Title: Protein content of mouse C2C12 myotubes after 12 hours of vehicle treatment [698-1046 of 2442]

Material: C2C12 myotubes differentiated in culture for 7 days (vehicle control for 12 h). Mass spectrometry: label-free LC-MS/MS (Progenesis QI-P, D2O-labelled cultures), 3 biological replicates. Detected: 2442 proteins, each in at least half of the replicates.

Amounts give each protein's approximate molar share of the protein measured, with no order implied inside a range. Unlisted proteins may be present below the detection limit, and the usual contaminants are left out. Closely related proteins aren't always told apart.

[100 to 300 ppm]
gene name	name
Aacs	Acetoacetyl-CoA synthetase
Ablim1	Actin-binding LIM protein 1
Acaa1a/Acaa1b	3-ketoacyl-CoA thiolase A, peroxisomal
Acad9	Complex I assembly factor ACAD9, mitochondrial
Acat1	Acetyl-CoA acetyltransferase, mitochondrial
Acly	ATP-citrate synthase
Acp1	Low molecular weight phosphotyrosine protein phosphatase
Acsl4	Long-chain-fatty-acid--CoA ligase 4
Actn3	Alpha-actinin-3
Actr1a	Alpha-centractin
Adk	Adenosine kinase
Adprh	ADP-ribosylhydrolase ARH1
Adsl	Adenylosuccinate lyase
Agpat3	1-acyl-sn-glycerol-3-phosphate acyltransferase gamma
Aimp1	Aminoacyl tRNA synthase complex-interacting multifunctional protein 1
Ak3	GTP:AMP phosphotransferase AK3, mitochondrial
Alad	Delta-aminolevulinic acid dehydratase
Alox5	Polyunsaturated fatty acid 5-lipoxygenase
Alyref/Alyref2	THO complex subunit 4
Amacr	Alpha-methylacyl-CoA racemase
Anp32a/Anp32c	Acidic leucine-rich nuclear phosphoprotein 32 family member A
Anp32e	Acidic leucine-rich nuclear phosphoprotein 32 family member E
Anpep	Aminopeptidase N
Ap1b1	AP-1 complex subunit beta-1
Ap2a1	AP-2 complex subunit alpha-1
Ap2a2	AP-2 complex subunit alpha-2
Apex1	DNA repair nuclease/redox regulator APEX1
Apobec2	C->U-editing enzyme APOBEC-2
Apool	MICOS complex subunit Mic27
Arcn1	Coatomer subunit delta
Arhgap1	Rho GTPase-activating protein 1
Arhgdib	Rho GDP-dissociation inhibitor 2
Arhgef2	Rho guanine nucleotide exchange factor 2
Arpc3	Actin-related protein 2/3 complex subunit 3
Arpc5l	Actin-related protein 2/3 complex subunit 5-like protein
Asl	Argininosuccinate lyase
Atp6v0d1	V-type proton ATPase subunit d 1
Bag6	Large proline-rich protein BAG6
Banf1	Barrier-to-autointegration factor
Bax	Apoptosis regulator BAX
Bicd2/Bicd1	Protein bicaudal D homolog 2
Bid	BH3-interacting domain death agonist
Bsg	Basigin
Btf3	Transcription factor BTF3
Btf3l4	Transcription factor BTF3 homolog 4
Camk2d/Camk2b	Calcium/calmodulin-dependent protein kinase type II subunit delta
Caprin1	Caprin-1
Capza1	F-actin-capping protein subunit alpha-1
Cars1	Cysteine--tRNA ligase, cytoplasmic
Cast	Calpastatin
Cat	Catalase
Cav1/Cav3	Caveolin-1
Cdipt	CDP-diacylglycerol--inositol 3-phosphatidyltransferase
Celf2	CUGBP Elav-like family member 2
Chmp4b/Chmp4c	Charged multivesicular body protein 4b
Clta	Clathrin light chain A
Cltb	Clathrin light chain B
Cnbp	CCHC-type zinc finger nucleic acid binding protein
Cndp2	Cytosolic non-specific dipeptidase
Cnn2	Calponin-2
Cnpy2	Protein canopy homolog 2
Comt	Catechol O-methyltransferase
Copb1	Coatomer subunit beta
Copb2	Coatomer subunit beta'
Cops6	COP9 signalosome complex subunit 6
Coro1b	Coronin-1B
Coro1c	Coronin-1C
Csde1	Cold shock domain-containing protein E1
Cse1l	Exportin-2
Csnk2b	Casein kinase II subunit beta
Cstb	Cystatin-B
Cul1	Cullin-1
Cyb5a	Cytochrome b5
Cyb5r1	NADH-cytochrome b5 reductase 1
Cyc1	Cytochrome c1, heme protein, mitochondrial
Czib	CXXC motif containing zinc binding protein
Dag1	Dystroglycan 1
Dbn1	Drebrin
Dbnl	Drebrin-like protein
Dcakd	Dephospho-CoA kinase domain-containing protein
Ddah2	Putative hydrolase DDAH2
Ddx1	ATP-dependent RNA helicase DDX1
Ddx39a	ATP-dependent RNA helicase DDX39A
Ddx3x/D1Pas1/Ddx4	ATP-dependent RNA helicase DDX3X
Ddx6	Probable ATP-dependent RNA helicase DDX6
Decr1	2,4-dienoyl-CoA reductase [(3E)-enoyl-CoA-producing], mitochondrial
Dnajb11	DnaJ homolog subfamily B member 11
Dnm1l	Dynamin-1-like protein
Dnm2	Dynamin-2
Dpp3	Dipeptidyl peptidase 3
Dync1i2	Cytoplasmic dynein 1 intermediate chain 2
Dync1li1	Cytoplasmic dynein 1 light intermediate chain 1
Eci1	Enoyl-CoA delta isomerase 1, mitochondrial
Ehbp1l1/Ehbp1	EH domain-binding protein 1-like protein 1
Eif2s2	Eukaryotic translation initiation factor 2 subunit 2
Eif3b	Eukaryotic translation initiation factor 3 subunit B
Eif3d	Eukaryotic translation initiation factor 3 subunit D
Eif3e	Eukaryotic translation initiation factor 3 subunit E
Eif3f	Eukaryotic translation initiation factor 3 subunit F
Eif3h	Eukaryotic translation initiation factor 3 subunit H
Eif3l	Eukaryotic translation initiation factor 3 subunit L
Eif4e	Eukaryotic translation initiation factor 4E
Eif4g1	Eukaryotic translation initiation factor 4 gamma 1
Eif5	Eukaryotic translation initiation factor 5
Eif6	Eukaryotic translation initiation factor 6
Emd	Emerin
Epdr1	Mammalian ependymin-related protein 1
Ergic1	Endoplasmic reticulum-Golgi intermediate compartment protein 1
Erh	Enhancer of rudimentary homolog
Erp44	Endoplasmic reticulum resident protein 44
Etfdh	Electron transfer flavoprotein-ubiquinone oxidoreductase, mitochondrial
Ewsr1	RNA-binding protein EWS
Fech	Ferrochelatase, mitochondrial
Fermt2	Fermitin family homolog 2
Fhl3	Four and a half LIM domains protein 3
Fkbp4	Peptidyl-prolyl cis-trans isomerase FKBP4
Flot2	Flotillin-2
Fubp1	Far upstream element-binding protein 1
Fxr1	RNA-binding protein FXR1
G3bp1	Ras GTPase-activating protein-binding protein 1
Gabarapl2/Gabarap/Gabarapl1	Gamma-aminobutyric acid receptor-associated protein-like 2
Ganab	Neutral alpha-glucosidase AB
Gatd3	Glutamine amidotransferase-like class 1 domain-containing protein 3, mitochondrial
Gatm	Glycine amidinotransferase, mitochondrial
Gchfr	GTP cyclohydrolase 1 feedback regulatory protein
Gdi1	Rab GDP dissociation inhibitor alpha
Get3	ATPase GET3
Glrx3	Glutaredoxin-3
Gmps	GMP synthase [glutamine-hydrolyzing]
Gnas	Guanine nucleotide-binding protein G(s) subunit alpha isoforms XLas
Gps1	COP9 signalosome complex subunit 1
Gspt1/Gspt2	Eukaryotic peptide chain release factor GTP-binding subunit ERF3A
Gsr	Glutathione reductase, mitochondrial
Gstm1/Gstm7/Gstm3	Glutathione S-transferase Mu 1
Hdlbp	Vigilin
Hip1	Huntingtin-interacting protein 1
Hk2/Hk3	Hexokinase-2
Hnrnpdl	Heterogeneous nuclear ribonucleoprotein D-like
Hnrnpf	Heterogeneous nuclear ribonucleoprotein F
Hnrnpl	Heterogeneous nuclear ribonucleoprotein L
Hnrnpm	Heterogeneous nuclear ribonucleoprotein M
Hpcal1/Hpca	Hippocalcin-like protein 1
Hsd17b12	Very-long-chain 3-oxoacyl-CoA reductase
Hsd17b4	Peroxisomal multifunctional enzyme type 2
Hspa1a	Heat shock 70 kDa protein 1A
Hspa2	Heat shock-related 70 kDa protein 2
Hspa4l	Heat shock 70 kDa protein 4L
Hspb8	Heat shock protein beta-8
Hsph1	Heat shock protein 105 kDa
Hyou1	Hypoxia up-regulated protein 1
Iah1	Isoamyl acetate-hydrolyzing esterase 1 homolog
Ilk	Scaffold protein ILK
Inppl1	Phosphatidylinositol 3,4,5-trisphosphate 5-phosphatase 2
Ipo7	Importin-7
Itgav	Integrin alpha-V
Itm2b	Integral membrane protein 2B
Ivd	Isovaleryl-CoA dehydrogenase, mitochondrial
Jup	Junction plakoglobin
Kars1	Lysine--tRNA ligase
Kdelr1	ER lumen protein-retaining receptor 1
Khdrbs1/Khdrbs2/Khdrbs3	KH domain-containing, RNA-binding, signal transduction-associated protein 1
Klc1/Klc3	Kinesin light chain 1
Klc2	Kinesin light chain 2
Lactb	Serine beta-lactamase-like protein LACTB, mitochondrial
Lactb2	Endoribonuclease LACTB2
Lamtor5	Ragulator complex protein LAMTOR5
Ldb3	LIM domain-binding protein 3
Lima1	LIM domain and actin-binding protein 1
Lims1	LIM and senescent cell antigen-like-containing domain protein 1
Lman1	Protein ERGIC-53
Lman2	Vesicular integral-membrane protein VIP36
Lmod3	Leiomodin-3
Lnpep	Leucyl-cystinyl aminopeptidase
Lpcat3	Lysophospholipid acyltransferase 5
Lrp1	Prolow-density lipoprotein receptor-related protein 1
Lrpap1	Alpha-2-macroglobulin receptor-associated protein
Lrpprc	Leucine-rich PPR motif-containing protein, mitochondrial
Lsm4	U6 snRNA-associated Sm-like protein LSm4
Luc7l2/Luc7l	Putative RNA-binding protein Luc7-like 2
Map1b	Microtubule-associated protein 1B
Map2k1	Dual specificity mitogen-activated protein kinase kinase 1
Mapk1/Flt3/Kit/…	Mitogen-activated protein kinase 1
Mapre1	Microtubule-associated protein RP/EB family member 1
Mapre3	Microtubule-associated protein RP/EB family member 3
Mars1	Methionine--tRNA ligase, cytoplasmic
Mbnl1	Muscleblind-like protein 1
Mgst3	Glutathione S-transferase 3, mitochondrial
Mlec	Malectin
Mpi	Mannose-6-phosphate isomerase
Mrpl53	Large ribosomal subunit protein mL53
Msi2	RNA-binding protein Musashi homolog 2
Mtap	S-methyl-5'-thioadenosine phosphorylase
Mthfd1	C-1-tetrahydrofolate synthase, cytoplasmic
Mxra7	Matrix-remodeling-associated protein 7
Myo18a	Unconventional myosin-XVIIIa
Nans	N-acetylneuraminate-9-phosphate synthase
Naxe	NAD(P)H-hydrate epimerase
Ndufa10	NADH dehydrogenase [ubiquinone] 1 alpha subcomplex subunit 10, mitochondrial
Ndufa13	NADH dehydrogenase [ubiquinone] 1 alpha subcomplex subunit 13
Ndufa2	NADH dehydrogenase [ubiquinone] 1 alpha subcomplex subunit 2
Ndufa3	NADH dehydrogenase [ubiquinone] 1 alpha subcomplex subunit 3
Ndufa5	NADH dehydrogenase [ubiquinone] 1 alpha subcomplex subunit 5
Ndufa6	NADH dehydrogenase [ubiquinone] 1 alpha subcomplex subunit 6
Ndufa8	NADH dehydrogenase [ubiquinone] 1 alpha subcomplex subunit 8
Ndufa9	NADH dehydrogenase [ubiquinone] 1 alpha subcomplex subunit 9, mitochondrial
Ndufs2	NADH dehydrogenase [ubiquinone] iron-sulfur protein 2, mitochondrial
Ndufs4	NADH dehydrogenase [ubiquinone] iron-sulfur protein 4, mitochondrial
Ndufs5	NADH dehydrogenase [ubiquinone] iron-sulfur protein 5
Ndufs8	NADH dehydrogenase [ubiquinone] iron-sulfur protein 8, mitochondrial
Ndufv2	NADH dehydrogenase [ubiquinone] flavoprotein 2, mitochondrial
Nedd8	Ubiquitin-like protein NEDD8
Nenf	Neudesin
Nexn	Nexilin
Niban2	Protein Niban 2
Nmt1/Nmt2	Glycylpeptide N-tetradecanoyltransferase 1
Nucb1	Nucleobindin-1
Nudt2	Bis(5'-nucleosyl)-tetraphosphatase [asymmetrical]
Nudt9	ADP-ribose pyrophosphatase, mitochondrial
Nutf2	Nuclear transport factor 2
Obsl1	Obscurin-like protein 1
Oxsr1/Stk39	Serine/threonine-protein kinase OSR1
Pafah1b2	Platelet-activating factor acetylhydrolase IB subunit alpha2
Paics	Bifunctional phosphoribosylaminoimidazole carboxylase/phosphoribosylaminoimidazole succinocarboxamide synthetase
Paip1	Polyadenylate-binding protein-interacting protein 1
Pc	Pyruvate carboxylase, mitochondrial
Pcmt1	Protein-L-isoaspartate(D-aspartate) O-methyltransferase
Pcyox1	Prenylcysteine oxidase 1
Pdap1	28 kDa heat- and acid-stable phosphoprotein
Pdcd5	Programmed cell death protein 5
Pdcd6ip	Programmed cell death 6-interacting protein
Pfdn1	Prefoldin subunit 1
Pfdn5	Prefoldin subunit 5
Pgrmc2	Membrane-associated progesterone receptor component 2
Pitpna	Phosphatidylinositol transfer protein alpha isoform
Pld3	5'-3' exonuclease PLD3
Ppid	Peptidyl-prolyl cis-trans isomerase D
Ppp1ca	Serine/threonine-protein phosphatase PP1-alpha catalytic subunit
Ppp2r2a/Ppp2r2d/Ppp2r2b	Serine/threonine-protein phosphatase 2A 55 kDa regulatory subunit B alpha isoform
Ppp3ca	Protein phosphatase 3 catalytic subunit alpha
Prdx4	Peroxiredoxin-4
Prkcsh	Glucosidase 2 subunit beta
Psma2	Proteasome subunit alpha type-2
Psmb2	Proteasome subunit beta type-2
Psmb7	Proteasome subunit beta type-7
Psmd4	26S proteasome non-ATPase regulatory subunit 4
Psmd6	26S proteasome non-ATPase regulatory subunit 6
Psmd7	26S proteasome non-ATPase regulatory subunit 7
Psmd8	26S proteasome non-ATPase regulatory subunit 8
Psmd9	26S proteasome non-ATPase regulatory subunit 9
Psme1	Proteasome activator complex subunit 1
Ptgis	Prostacyclin synthase
Ptgr1	Prostaglandin reductase 1
Ptpa	Serine/threonine-protein phosphatase 2A activator
Qars1	Glutamine--tRNA ligase
Qdpr	Dihydropteridine reductase
Qki	KH domain-containing RNA-binding protein QKI
Rab10	Ras-related protein Rab-10
Rab18	Ras-related protein Rab-18
Rab5a	Ras-related protein Rab-5A
Rab5b	Ras-related protein Rab-5B
Rab5c	Ras-related protein Rab-5C
Rad23a	UV excision repair protein RAD23 homolog A
Rap1a	Ras-related protein Rap-1A
Rbmxl1/Rbmx	RNA binding motif protein, X-linked-like-1
Rcn2	Reticulocalbin-2
Rdx	Radixin
Rer1	Protein RER1
Rpl37a	Large ribosomal subunit protein eL43
Rpn2	Dolichyl-diphosphooligosaccharide--protein glycosyltransferase subunit 2
Rps23	Small ribosomal subunit protein uS12
Rps24	Small ribosomal subunit protein eS24
Rras2/Rras	Ras-related protein R-Ras2
Rrbp1	Ribosome-binding protein 1
Rtcb	RNA-splicing ligase RtcB homolog
Ryr1/Ryr3	Ryanodine receptor 1
Sar1a	Small COPII coat GTPase SAR1A
Sarnp	SAP domain-containing ribonucleoprotein
Scp2	Sterol carrier protein 2
Scrn1	Secernin-1
Sec13	Protein SEC13 homolog
Sec22b	Vesicle-trafficking protein SEC22b
Sec23a	Protein transport protein Sec23A
Sec61b	Protein transport protein Sec61 subunit beta
Slc25a11	Mitochondrial 2-oxoglutarate/malate carrier protein
Slc25a12	Calcium-binding mitochondrial carrier protein Aralar1
Slc29a1	Equilibrative nucleoside transporter 1
Slc38a2	Sodium-coupled neutral amino acid symporter 2
Slc44a2	Choline transporter-like protein 2
Slc6a6/Slc6a12/Slc6a13/…	Sodium- and chloride-dependent taurine transporter
Snrpb	Small nuclear ribonucleoprotein-associated protein B
Snrpc	U1 small nuclear ribonucleoprotein C
Snx3	Sorting nexin-3
Snx9	Sorting nexin-9
Spr	Sepiapterin reductase
Sri	Sorcin
Srsf1	Serine/arginine-rich splicing factor 1
Srsf6/Srsf4	Serine/arginine-rich splicing factor 6
Srsf7	Serine/arginine-rich splicing factor 7
Ssb	Lupus La protein homolog
Ssr4	Translocon-associated protein subunit delta
Stmn1	Stathmin
Strn3	Striatin-3
Stt3a	Dolichyl-diphosphooligosaccharide--protein glycosyltransferase subunit STT3A
Sub1	Activated RNA polymerase II transcriptional coactivator p15
Syncrip	Heterogeneous nuclear ribonucleoprotein Q
Synpo2	Synaptopodin-2
Synpo2l	Synaptopodin 2-like protein
Tfrc	Transferrin receptor protein 1
Timm13	Mitochondrial import inner membrane translocase subunit Tim13
Timm50	Mitochondrial import inner membrane translocase subunit TIM50
Timm8a1/Timm8a2	Mitochondrial import inner membrane translocase subunit Tim8 A
Timm9	Mitochondrial import inner membrane translocase subunit Tim9
Tkt	Transketolase
Tmem106b	Transmembrane protein 106B
Tmpo	Lamina-associated polypeptide 2, isoforms beta/delta/epsilon/gamma
Tmx3	Protein disulfide-isomerase TMX3
Tmx4	Thioredoxin-related transmembrane protein 4
Tnnc1	Troponin C, slow skeletal and cardiac muscles
Tollip	Toll-interacting protein
Tomm40	Mitochondrial import receptor subunit TOM40 homolog
Tpp2	Tripeptidyl-peptidase 2
Trap1	Heat shock protein 75 kDa, mitochondrial
Trim28	Transcription intermediary factor 1-beta
Trim54/Trim63	Tripartite motif-containing protein 54
Trmt112	Multifunctional methyltransferase subunit TRM112-like protein
Tspo	Translocator protein
Twf2	Twinfilin-2
Txn2	Thioredoxin, mitochondrial
Txndc12	Thioredoxin domain-containing protein 12
U2af2	Splicing factor U2AF 65 kDa subunit
Ubap2l	Ubiquitin-associated protein 2-like
Ube2k	Ubiquitin-conjugating enzyme E2 K
Ube2v2	Ubiquitin-conjugating enzyme E2 variant 2
Ubqln1	Ubiquilin-1
Ufd1	Ubiquitin recognition factor in ER-associated degradation protein 1
Ufm1	Ubiquitin-fold modifier 1
Ugdh	UDP-glucose 6-dehydrogenase
Ugp2	UTP--glucose-1-phosphate uridylyltransferase
Unc45b	Protein unc-45 homolog B
Usp14	Ubiquitin carboxyl-terminal hydrolase 14
Vamp2/Vamp1	Vesicle-associated membrane protein 2
Vamp3	Vesicle-associated membrane protein 3
Vasp	Vasodilator-stimulated phosphoprotein
Vbp1	Prefoldin subunit 3
Vps29	Vacuolar protein sorting-associated protein 29
Wars1	Tryptophan--tRNA ligase, cytoplasmic
Xirp1	Xin actin-binding repeat-containing protein 1
Xpnpep1	Xaa-Pro aminopeptidase 1
Yars1	Tyrosine--tRNA ligase, cytoplasmic